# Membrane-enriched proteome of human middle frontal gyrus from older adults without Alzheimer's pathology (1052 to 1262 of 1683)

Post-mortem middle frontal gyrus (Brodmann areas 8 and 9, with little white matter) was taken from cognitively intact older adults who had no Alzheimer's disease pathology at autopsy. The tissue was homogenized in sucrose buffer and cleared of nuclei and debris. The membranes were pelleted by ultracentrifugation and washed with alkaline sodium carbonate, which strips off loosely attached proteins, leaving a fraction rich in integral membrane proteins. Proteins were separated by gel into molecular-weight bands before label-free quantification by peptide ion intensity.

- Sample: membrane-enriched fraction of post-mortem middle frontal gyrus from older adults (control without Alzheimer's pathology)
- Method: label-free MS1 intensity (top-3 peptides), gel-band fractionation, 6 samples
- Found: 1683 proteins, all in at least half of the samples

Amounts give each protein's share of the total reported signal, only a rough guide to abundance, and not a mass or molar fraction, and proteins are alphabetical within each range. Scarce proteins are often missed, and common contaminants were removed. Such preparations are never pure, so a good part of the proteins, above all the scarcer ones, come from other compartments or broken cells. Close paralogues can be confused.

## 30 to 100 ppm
AP2-associated protein kinase 1 (AAK1): usual location: cell membrane and membrane; 3-ketoacyl-CoA thiolase, mitochondrial (ACAA2): usual location: mitochondrion; Acyl-coenzyme A thioesterase 9, mitochondrial (ACOT9): usual location: mitochondrion; Medium-chain acyl-CoA ligase ACSF2, mitochondrial (ACSF2): usual location: mitochondrion; Fatty acid CoA ligase Acsl3 (ACSL3): usual location: mitochondrion and peroxisome; Disintegrin and metalloproteinase domain-containing protein 23 (ADAM23): usual location: cell membrane and secreted; Alcohol dehydrogenase class-3 (ADH5): usual location: cytoplasm; A-kinase anchor protein 12 (AKAP12): usual location: cytoplasm and cell cortex; Aldo-keto reductase family 1 member A1 (AKR1A1): usual location: cytoplasm and cytosol; Aldo-keto reductase family 1 member C1 (AKR1C1): usual location: cytoplasm and cytosol; Mitochondrial 10-formyltetrahydrofolate dehydrogenase (ALDH1L2): usual location: mitochondrion; Rabankyrin-5 (ANKFY1): usual location: cytoplasm and endosome membrane; Anillin (ANLN): usual location: nucleus and cytoplasm.
Annexin A1 (ANXA1): usual location: nucleus and cytoplasm; Annexin A11 (ANXA11): usual location: cytoplasm and melanosome; DNA repair nuclease/redox regulator APEX1 (APEX1): usual location: nucleus and nucleolus; ADP-ribosylation factor GTPase-activating protein 1 (ARFGAP1): usual location: cytoplasm and Golgi; Rho GDP-dissociation inhibitor 1 (ARHGDIA): usual location: cytoplasm; Rho guanine nucleotide exchange factor 2 (ARHGEF2): usual location: cytoplasm and cytoskeleton; actin-related protein 2/3 complex subunit 1A isoform 2 (ARPC1A); Acid ceramidase (ASAH1): usual location: lysosome and secreted; Bcl-2-like protein 13 (BCL2L13): usual location: mitochondrion and nucleus; Mitochondrial chaperone BCS1 (BCS1L): usual location: mitochondrion; Carbonic anhydrase 2 (CA2): usual location: cytoplasm and cell membrane; Caprin-1 (CAPRIN1): usual location: cytoplasm and cytoplasmic ribonucleoprotein granule; F-actin-capping protein subunit alpha-1 (CAPZA1): usual location: cytoplasm and cytoskeleton.
OX-2 membrane glycoprotein (CD200): usual location: cell membrane; CD81 antigen (CD81): usual location: cell membrane and basolateral cell membrane; Hsp90 co-chaperone Cdc37 (CDC37): usual location: cytoplasm; Cyclin-dependent kinase 5 (CDK5): usual location: cytoplasm and nucleus; MICOS complex subunit MIC25 (CHCHD6): usual location: mitochondrion; Choline dehydrogenase, mitochondrial (CHDH): usual location: mitochondrion; Charged multivesicular body protein 6 (CHMP6): usual location: endomembrane system and endosome membrane; Cytoskeleton-associated protein 4 (CKAP4): usual location: endoplasmic reticulum and cell membrane; Cytoskeleton-associated protein 5 (CKAP5): usual location: cytoplasm and cytoskeleton; Chloride intracellular channel protein 4 (CLIC4): usual location: cytoplasm and cytoskeleton; Coatomer subunit alpha (COPA): usual location: cytoplasm and Golgi; Coatomer subunit gamma-1 (COPG1): usual location: cytoplasm and Golgi; Cytochrome c oxidase subunit 6B1 (COX6B1): usual location: mitochondrion.
Copine-4 (CPNE4); Copine-6 (CPNE6): usual location: cytoplasm and cell membrane; Lambda-crystallin homolog (CRYL1): usual location: cytoplasm; Casein kinase II subunit alpha (CSNK2A1): usual location: nucleus; Cystatin-B (CSTB): usual location: cytoplasm and nucleus; C-terminal-binding protein 1 (CTBP1): usual location: cytoplasm and nucleus; Catenin alpha-1 (CTNNA1): usual location: cytoplasm and cytoskeleton; Cathepsin D (CTSD): usual location: lysosome and melanosome; Cytochrome b5 type B (CYB5B): usual location: mitochondrion; Dolichyl-diphosphooligosaccharide--protein glycosyltransferase 48 kDa subunit (DDOST): usual location: endoplasmic reticulum; Aspartyl aminopeptidase (DNPEP): usual location: cytoplasm; Dystonin (DST): usual location: cytoplasm and cytoskeleton; Cytoplasmic dynein 1 light intermediate chain 1 (DYNC1LI1): usual location: cytoplasm and chromosome.
Cytoplasmic dynein 1 light intermediate chain 2 (DYNC1LI2): usual location: cytoplasm and cytoskeleton; Enoyl-CoA hydratase, mitochondrial (ECHS1): usual location: mitochondrion; Elongation factor 1-delta (EEF1D): usual location: nucleus; Interferon-induced, double-stranded RNA-activated protein kinase (EIF2AK2): usual location: cytoplasm and nucleus; Eukaryotic translation initiation factor 3 subunit B (EIF3B): usual location: cytoplasm and stress granule; Eukaryotic translation initiation factor 4 gamma 2 (EIF4G2); Eukaryotic translation initiation factor 4H (EIF4H): usual location: cytoplasm and perinuclear region; Elongin-B (ELOB): usual location: nucleus; ER membrane protein complex subunit 3 (EMC3): usual location: endoplasmic reticulum; Epiplakin (EPPK1): usual location: cytoplasm and cytoskeleton; S-formylglutathione hydrolase (ESD): usual location: cytoplasm and cytoplasmic vesicle; Extended synaptotagmin-2 (ESYT2): usual location: cell membrane and endoplasmic reticulum; Fibrinogen beta chain (FGB): usual location: secreted.
Peptidyl-prolyl cis-trans isomerase FKBP4 (FKBP4): usual location: cytoplasm and cytosol; Peptidyl-prolyl cis-trans isomerase FKBP8 (FKBP8): usual location: mitochondrion; Filamin-B (FLNB): usual location: cytoplasm and cell cortex; FUN14 domain-containing protein 2 (FUNDC2): usual location: mitochondrion and nucleus; Lysophospholipase D GDPD1 (GDPD1): usual location: cytoplasm and membrane; Golgi-associated plant pathogenesis-related protein 1 (GLIPR2): usual location: Golgi; Guanine nucleotide-binding protein subunit beta-5 (GNB5): usual location: membrane; Glutamate receptor 3 (GRIA3): usual location: cell membrane and postsynaptic cell membrane; GRIP1-associated protein 1 (GRIPAP1): usual location: early endosome membrane and recycling endosome membrane; Glutathione reductase, mitochondrial (GSR): usual location: mitochondrion and cytoplasm; Glutathione S-transferase Mu 5 (GSTM5): usual location: cytoplasm; Glutathione S-transferase omega-1 (GSTO1): usual location: cytoplasm and cytosol; Histone H2B type 1-A (H2BC1): usual location: nucleus and chromosome.
Histone H2B type 3-B (H2BC26): usual location: nucleus and chromosome; Histone H2B type 1-H (H2BC9): usual location: nucleus and chromosome; HIG1 domain family member 1A, mitochondrial (HIGD1A): usual location: mitochondrion; Adenosine 5'-monophosphoramidase HINT1 (HINT1): usual location: cytoplasm and nucleus; HLA class I histocompatibility antigen, A alpha chain (HLA-A): usual location: cell membrane and endoplasmic reticulum; Heterogeneous nuclear ribonucleoprotein D0 (HNRNPD): usual location: nucleus and cytoplasm; Heterogeneous nuclear ribonucleoprotein F (HNRNPF): usual location: nucleus and nucleoplasm; Heterogeneous nuclear ribonucleoprotein K (HNRNPK): usual location: cytoplasm and nucleus; Homer protein homolog 1 (HOMER1): usual location: cytoplasm and postsynaptic density; Hippocalcin-like protein 4 (HPCAL4); Inactive hydroxysteroid dehydrogenase-like protein 1 (HSDL1): usual location: mitochondrion; Isoleucine--tRNA ligase, mitochondrial (IARS2): usual location: mitochondrion; Immunoglobulin superfamily member 21 (IGSF21): usual location: postsynaptic cell membrane.
Interleukin enhancer-binding factor 3 (ILF3): usual location: nucleus and nucleolus; IQ motif and SEC7 domain-containing protein 2 (IQSEC2): usual location: cytoplasm; Integrin beta-1 (ITGB1): usual location: cell membrane and cell projection; Kelch repeat and BTB domain-containing protein 11 (KBTBD11); LanC-like protein 2 (LANCL2): usual location: nucleus and cytoplasm; Leucine-rich repeat and immunoglobulin-like domain-containing nogo receptor-interacting protein 1 (LINGO1): usual location: cell membrane; Leucyl-cystinyl aminopeptidase (LNPEP): usual location: cell membrane and secreted; peptidyl-prolyl cis-trans isomerase A-like (LOC390956); Leucine-rich repeat-containing protein 59 (LRRC59): usual location: microsome membrane and endoplasmic reticulum; Mitogen-activated protein kinase 3 (MAPK3): usual location: cytoplasm and nucleus; Mitogen-activated protein kinase 8 (MAPK8): usual location: cytoplasm and nucleus; C-Jun-amino-terminal kinase-interacting protein 3 (MAPK8IP3): usual location: cytoplasm and Golgi; DNA replication licensing factor MCM4 (MCM4): usual location: nucleus and chromosome.
NADH-ubiquinone oxidoreductase chain 1 (MT-ND1): usual location: mitochondrion; Unconventional myosin-XVIIIa (MYO18A): usual location: Golgi and cytoplasm; Unconventional myosin-Id (MYO1D): usual location: cytoplasm and perikaryon; Unconventional myosin-Vb (MYO5B): usual location: cytoplasm; NAD kinase 2, mitochondrial (NADK2): usual location: mitochondrion; NCK-interacting protein with SH3 domain (NCKIPSD): usual location: nucleus; NADH dehydrogenase [ubiquinone] 1 alpha subcomplex subunit 5 (NDUFA5): usual location: mitochondrion; NADH dehydrogenase [ubiquinone] 1 beta subcomplex subunit 6 (NDUFB6): usual location: mitochondrion; Protein NipSnap homolog 3A (NIPSNAP3A): usual location: cytoplasm and cytosol; electroneutral sodium bicarbonate exchanger 1 isoform b (NP_004849.2); Neuritin (NRN1): usual location: cell membrane and synapse; Sterol-4-alpha-carboxylate 3-dehydrogenase, decarboxylating (NSDHL): usual location: endoplasmic reticulum and lipid droplet; 5'-nucleotidase (NT5E): usual location: cell membrane.
P2X purinoceptor 7 (P2RX7): usual location: cell membrane; Platelet-activating factor acetylhydrolase IB subunit alpha2 (PAFAH1B2): usual location: cytoplasm; Platelet-activating factor acetylhydrolase IB subunit alpha1 (PAFAH1B3): usual location: cytoplasm; Bifunctional phosphoribosylaminoimidazole carboxylase/phosphoribosylaminoimidazole succinocarboxamide synthetase (PAICS); Serine/threonine-protein kinase PAK 1 (PAK1): usual location: cytoplasm and cell junction; Protocadherin-1 (PCDH1): usual location: cell junction and cell membrane; Programmed cell death 6-interacting protein (PDCD6IP): usual location: cytoplasm and cytosol; Dual specificity calcium/calmodulin-dependent 3',5'-cyclic nucleotide phosphodiesterase 1B (PDE1B): usual location: cytoplasm and cytosol; Dual specificity calcium/calmodulin-dependent 3',5'-cyclic nucleotide phosphodiesterase 1C (PDE1C): usual location: lysosome; cGMP-dependent 3',5'-cyclic phosphodiesterase (PDE2A): usual location: cell membrane and mitochondrion; Protein disulfide-isomerase A3 (PDIA3): usual location: endoplasmic reticulum and melanosome; Chronophin (PDXP): usual location: cytoplasm and cytosol; Profilin-2 (PFN2): usual location: cytoplasm and cytoskeleton.
Phosphoglucomutase-1 (PGM1): usual location: cytoplasm; Membrane-associated progesterone receptor component 2 (PGRMC2): usual location: membrane and nucleus; Phytanoyl-CoA hydroxylase-interacting protein (PHYHIP); Phosphatidylinositol 5-phosphate 4-kinase type-2 beta (PIP4K2B): usual location: endoplasmic reticulum and cell membrane; Phosphatidylinositol 5-phosphate 4-kinase type-2 gamma (PIP4K2C): usual location: endoplasmic reticulum and cytoplasm; Phosphatidylinositol transfer protein alpha isoform (PITPNA): usual location: cytoplasm and nucleus; Phosphatidylinositol transfer protein beta isoform (PITPNB): usual location: Golgi and endoplasmic reticulum; 1-phosphatidylinositol 4,5-bisphosphate phosphodiesterase delta-3 (PLCD3): usual location: membrane and cytoplasm; Pyridoxal phosphate homeostasis protein (PLPBP); Plexin-B1 (PLXNB1): usual location: cell membrane and secreted; Inorganic pyrophosphatase (PPA1): usual location: cytoplasm; Peptidyl-prolyl cis-trans isomerase A-like 4D (PPIAL4D): usual location: cytoplasm; Peptidyl-prolyl cis-trans isomerase A-like 4G (PPIAL4G): usual location: cytoplasm.
Serine/threonine-protein phosphatase PP1-beta catalytic subunit (PPP1CB): usual location: cytoplasm and nucleus; Neurabin-2 (PPP1R9B): usual location: cytoplasm and cytoskeleton; Calcineurin subunit B type 1 (PPP3R1): usual location: cytoplasm and cytosol; Protein arginine N-methyltransferase 1 (PRMT1): usual location: nucleus and nucleoplasm; Peripherin (PRPH): usual location: cytoplasm and cytoskeleton; Ribose-phosphate pyrophosphokinase 1 (PRPS1); Ribose-phosphate pyrophosphokinase 2 (PRPS2); Polypyrimidine tract-binding protein 1 (PTBP1): usual location: nucleus; Serine/threonine-protein phosphatase 2A activator (PTPA): usual location: cytoplasm and nucleus; Ras-related protein Rab-27B (RAB27B): usual location: membrane and late endosome; Ras-related protein Rab-31 (RAB31): usual location: Golgi and early endosome; Ras-related protein Rab-4A (RAB4A): usual location: membrane and cytoplasm; Ras-related protein Rab-9A (RAB9A): usual location: cell membrane and endoplasmic reticulum.
GTP-binding nuclear protein Ran (RAN): usual location: nucleus and cytoplasm; GTP-binding protein Rheb (RHEB): usual location: endomembrane system and lysosome; Rho-associated protein kinase 2 (ROCK2): usual location: cytoplasm and cell membrane; Large ribosomal subunit protein uL16 (RPL10): usual location: cytoplasm; Large ribosomal subunit protein uL1 (RPL10A): usual location: cytoplasm; Large ribosomal subunit protein uL11 (RPL12): usual location: cytoplasm; Large ribosomal subunit protein uL13 (RPL13A): usual location: cytoplasm; Large ribosomal subunit protein eL15 (RPL15): usual location: cytoplasm; Large ribosomal subunit protein eL21 (RPL21): usual location: cytoplasm and cytosol; 60S ribosomal protein L3 isoform b (RPL3); Large ribosomal subunit protein eL31 (RPL31): usual location: cytoplasm; Large ribosomal subunit protein uL2 (RPL8): usual location: cytoplasm; Large ribosomal subunit protein uL6 (RPL9): usual location: cytoplasm.
Large ribosomal subunit protein P2 (RPLP2); Small ribosomal subunit protein uS17 (RPS11): usual location: cytoplasm and nucleus; Small ribosomal subunit protein uS8 (RPS15A): usual location: cytoplasm and nucleus; Small ribosomal subunit protein eS24 (RPS24): usual location: cytoplasm and nucleus; Small ribosomal subunit protein eS4, Y isoform 1 (RPS4Y1); Small ribosomal subunit protein uS7 (RPS5): usual location: cytoplasm and nucleus; Small COPII coat GTPase SAR1A (SAR1A): usual location: endoplasmic reticulum and Golgi; Small COPII coat GTPase SAR1B (SAR1B): usual location: endoplasmic reticulum and Golgi; Protein SCO1 homolog, mitochondrial (SCO1): usual location: mitochondrion; Succinate dehydrogenase [ubiquinone] flavoprotein subunit, mitochondrial (SDHA): usual location: mitochondrion; Alpha-1-antitrypsin (SERPINA1): usual location: secreted and endoplasmic reticulum; S-phase kinase-associated protein 1 (SKP1); Solute carrier family 12 member 2 (SLC12A2): usual location: basolateral cell membrane.
Tricarboxylate transport protein, mitochondrial (SLC25A1): usual location: mitochondrion; Mitochondrial uncoupling protein 4 (SLC25A27): usual location: mitochondrion; Electroneutral sodium bicarbonate exchanger 1 (SLC4A8): usual location: apical cell membrane and basolateral cell membrane; Sodium/calcium exchanger 1 (SLC8A1): usual location: cell membrane; Synaptosomal-associated protein 29 (SNAP29): usual location: cytoplasm and Golgi; Sortilin (SORT1): usual location: Golgi and endosome membrane; C-Jun-amino-terminal kinase-interacting protein 4 (SPAG9): usual location: cytoplasm and perinuclear region; Signal recognition particle subunit SRP72 (SRP72): usual location: cytoplasm and endoplasmic reticulum; Succinate--CoA ligase [GDP-forming] subunit beta, mitochondrial (SUCLG2): usual location: mitochondrion; synapsin-3 isoform IIIg (SYN3); Tubulin-specific chaperone D (TBCD): usual location: cell junction and tight junction; Transmembrane emp24 domain-containing protein 9 (TMED9): usual location: endoplasmic reticulum and Golgi; Transmembrane protein 14C (TMEM14C): usual location: mitochondrion.
Transmembrane protein 205 (TMEM205): usual location: membrane; Mitochondrial import receptor subunit TOM22 homolog (TOMM22): usual location: mitochondrion; Mitochondrial import receptor subunit TOM40 homolog (TOMM40): usual location: mitochondrion; Tumor protein D52 (TPD52); Tropomyosin alpha-4 chain (TPM4): usual location: cytoplasm and cytoskeleton; Tumor protein p63-regulated gene 1-like protein (TPRG1L): usual location: cytoplasmic vesicle and secretory vesicle; Thioredoxin (TXN): usual location: nucleus and cytoplasm; Ubiquitin-conjugating enzyme E2 N (UBE2N): usual location: nucleus and cytoplasm; Putative ubiquitin-conjugating enzyme E2 N-like (UBE2NL); Ubiquitin-conjugating enzyme E2 variant 1 (UBE2V1): usual location: nucleus; Ubiquitin-conjugating enzyme E2 variant 2 (UBE2V2); Intermembrane lipid transfer protein VPS13A (VPS13A): usual location: mitochondrion and endoplasmic reticulum; Vacuolar protein sorting-associated protein 26B (VPS26B): usual location: cytoplasm and membrane.
Vacuolar protein sorting-associated protein VTA1 homolog (VTA1): usual location: cytoplasm and endosome membrane; peptidyl-prolyl cis-trans isomerase A-like (XP_170597.6); Tyrosine--tRNA ligase, cytoplasmic (YARS1): usual location: cytoplasm and nucleus.